# Staphylococcus aureus Putative oxidoreductase (SAUSA300_0329) [A0A0H2XG46]

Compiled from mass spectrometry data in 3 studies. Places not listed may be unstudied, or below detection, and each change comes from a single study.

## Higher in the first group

• 16 h vs 3 h of growth — cells of Staphylococcus aureus USA300 LAC grown in TSB — 1.5x (n=4)
• growth on bovine serum vs growth on BHI — Staphylococcus aureus JE2 (MRSA) cultures grown on agar — 2x (n=5)
• growth in milk vs growth on BHI — Staphylococcus aureus JE2 (MRSA) cultures grown on agar — 1.9x (n=5)

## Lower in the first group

• 6 µM L15 (5 h) vs DMSO — Staphylococcus aureus USA300 Lac (JE2) cells — 3.5x (n=4)
• 16 h vs 3 h of growth — secreted proteins from Staphylococcus aureus USA300 LAC cultures grown in TSB — 1.7x (n=4)